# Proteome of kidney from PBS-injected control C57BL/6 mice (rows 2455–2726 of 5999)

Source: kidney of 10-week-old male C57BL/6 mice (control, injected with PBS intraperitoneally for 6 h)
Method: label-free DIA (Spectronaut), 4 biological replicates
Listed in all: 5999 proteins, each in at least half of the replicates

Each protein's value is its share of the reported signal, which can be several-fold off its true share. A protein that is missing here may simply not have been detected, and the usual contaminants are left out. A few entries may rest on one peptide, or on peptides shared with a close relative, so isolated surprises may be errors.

gene_name,share (ppm),found_in
Prpf6,26,4/4
Mapre3,26,4/4
Rbx1,26,4/4
Atxn10,26,4/4
Myef2,26,4/4
Top2b,25,4/4
Fgd4,25,4/4
Pdia5,25,4/4
P01804,25,4/4
Vta1,25,4/4
Mtm1,25,4/4
Txnrd3,25,4/4
Abcb6,25,4/4
Itih1,25,4/4
Cul3,25,4/4
Trnt1,25,4/4
Map2k1,25,4/4
Faf2,25,4/4
Mbl2,25,4/4
Pbdc1,25,4/4
Crocc2,25,4/4
Mta2,25,4/4
Mrpl18,25,4/4
Fbxo22,25,4/4
Dipk1b,25,4/4
Sf3a3,25,4/4
Ivns1abp,25,4/4
Abcb10,25,4/4
Afg1l,25,4/4
Cnn1,25,4/4
Lig3,25,4/4
Atp13a1,25,4/4
Itgav,25,4/4
Cars1,25,4/4
Pawr,25,4/4
Dpys,25,4/4
Rpl27,25,4/4
Slc22a21/Slc22a5,25,4/4
Clpb,25,4/4
Icam2,25,4/4
Lmcd1,25,4/4
Nmnat3,25,4/4
Supt5h,25,4/4
Rps6ka3,25,4/4
Mrps7,25,4/4
Igf2r,25,4/4
Gusb,25,4/4
Exoc1,25,4/4
Tmigd1,25,4/4
Retnlb,25,4/4
Mttp,25,4/4
Cyp27a1,25,4/4
Pals1,25,4/4
Cmc1,25,4/4
L1cam,25,4/4
Aifm2,25,4/4
Erc1,25,4/4
Gpc4,25,4/4
Psmd8,25,4/4
Hax1,24,4/4
Elovl7,24,4/4
Tm9sf4,24,4/4
Map7,24,4/4
Psme2,24,4/4
Rad21,24,4/4
Tubg1,24,4/4
Kdm2b,24,4/4
Gart,24,4/4
Mrpl40,24,4/4
Brcc3,24,4/4
Naaa,24,4/4
Cbs,24,4/4
Acot11,24,4/4
Sf3b6,24,4/4
Clic3,24,4/4
Rab27b,24,4/4
Prkra,24,4/4
Ppm1f,24,4/4
Prkar2b,24,4/4
Psme3,24,4/4
Scamp4,24,4/4
Cyp20a1,24,4/4
Tatdn1,24,4/4
Cox5a,24,4/4
Scfd1,24,4/4
Mcam,24,4/4
Eif3m,24,4/4
Uqcc2,24,4/4
Brk1,24,4/4
Hscb,24,4/4
Stk38,24,4/4
Cblif,24,4/4
Magoh,24,4/4
Exoc3,24,4/4
Smad1/Smad5,24,4/4
Yars2,24,4/4
Sirt3,24,4/4
Abhd6,24,4/4
Ccdc22,24,4/4
Pcbp3,24,4/4
Vps45,24,4/4
Patj,24,4/4
Vbp1,24,4/4
H2-Ab1,24,4/4
Triobp,24,4/4
Swap70,24,4/4
Usp24,24,4/4
Fermt3,24,4/4
P2rx4,24,4/4
Tmem102,24,4/4
Mcu,24,4/4
Rap2b,24,4/4
Ablim1,24,4/4
Ciao2a,24,4/4
Dctn3,24,4/4
Deptor,24,4/4
Slc9a3,24,4/4
Uba6,24,4/4
Efl1,24,4/4
Scyl2,24,4/4
Fam114a2,23,4/4
Lama4,23,4/4
Jam3,23,4/4
Trabd,23,4/4
Prkaa2,23,4/4
Phldb2,23,4/4
Gbp2,23,4/4
Fkbp15,23,4/4
Dmxl1,23,4/4
Vmp1,23,4/4
Fdx1,23,4/4
Nes,23,4/4
Exosc6,23,4/4
Ufl1,23,4/4
Ctsl,23,4/4
Srrm1,23,4/4
Eef1e1,23,4/4
Vps51,23,4/4
Acbd5,23,4/4
Edf1,23,4/4
Serpinb8,23,4/4
Cul2,23,4/4
Inpp1,23,4/4
Nectin2,23,4/4
Ptpn9,23,4/4
Uqcc3,23,4/4
Syngr1,23,4/4
Tars2,23,4/4
Slc25a17,23,4/4
Osbpl8,23,4/4
Ciapin1,23,4/4
Fkbp9,23,4/4
Pdlim5,23,4/4
Synj2bp,23,4/4
Adprh,23,4/4
Araf,23,4/4
Aoc3,23,4/4
Pik3r4,23,4/4
Pdcd5,23,4/4
Dmd,23,4/4
Ccar1,23,4/4
Rabggtb,23,4/4
Erbin,23,4/4
Ube2r2,23,4/4
Napg,23,4/4
Sf1,23,4/4
Gopc,23,4/4
Ganc,23,4/4
Cst3,23,4/4
Ptpn11,23,4/4
Abhd3,23,4/4
Lsm6,23,4/4
Nxt2/Nxt1,23,4/4
Gmpr2,22,4/4
Ecpas,22,4/4
Hdgfl2,22,4/4
Gfer,22,4/4
Plcg2,22,4/4
Agpat2,22,4/4
Papln,22,4/4
Lman2l,22,4/4
Golga3,22,4/4
Nt5c3b,22,4/4
Tollip,22,4/4
Tbc1d1,22,4/4
Crip2,22,4/4
Qki,22,4/4
Csk,22,4/4
Yap1,22,4/4
Nectin1,22,4/4
Rragb/Rraga,22,4/4
Kank3,22,4/4
Esrp2,22,4/4
Tcerg1,22,4/4
Lancl2,22,4/4
Nup43,22,4/4
Exosc8,22,4/4
Man2c1,22,4/4
F9,22,4/4
Plppr3,22,4/4
Ccdc51,22,4/4
Slc33a1,22,4/4
Supv3l1,22,4/4
Gtf2f2,22,4/4
Tbl2,22,4/4
Bag1,22,4/4
Igf1r,22,4/4
Sirt5,22,4/4
Mepce,22,4/4
Man2b1,22,4/4
Sec16a,22,4/4
Elmo3,22,4/4
Slc13a2,22,4/4
Prph,22,4/4
Phgdh,22,4/4
Gfm2,22,4/4
Snrpb2,22,4/4
Smarca2,22,4/4
Slc2a1,22,4/4
Ormdl3/Ormdl2,22,4/4
Rab25,22,4/4
Snx8,22,4/4
Amdhd2,22,4/4
Mcrip2,21,4/4
Slc25a22,21,4/4
Chkb,21,4/4
Mipep,21,4/4
Rmnd1,21,4/4
Nek9,21,4/4
Poldip3,21,4/4
Rap1gds1,21,4/4
Mbnl2,21,4/4
Phf5a,21,4/4
Cpn2,21,4/4
Nup155,21,4/4
Sorbs3,21,4/4
Coq8b,21,4/4
Casp3,21,4/4
Slc43a3,21,3/4
Sephs1,21,4/4
Rragd,21,4/4
Washc4,21,4/4
Tex264,21,4/4
Wdr48,21,4/4
Gadd45gip1,21,4/4
Trim25,21,4/4
Enpp4,21,4/4
Scarb2,21,4/4
Hint3,21,4/4
Snta1,21,4/4
Vps26c,21,4/4
Vps18,21,4/4
Slc5a3,21,4/4
Arl15,21,4/4
Mfn1,21,4/4
Rab4b,21,4/4
Frk,21,4/4
Surf1,21,4/4
Znf326,21,4/4
Gsk3a,21,4/4
Mesd,21,4/4
Plcb3,21,4/4
Epn2,21,4/4
Afg3l1,21,4/4
Pam16,21,4/4
Arhgap27,21,4/4
Pitpna,21,4/4
Mrps12,21,4/4
Pak1,21,4/4
Mrpl58,21,4/4
Ecm1,21,4/4
Mrps18c,21,4/4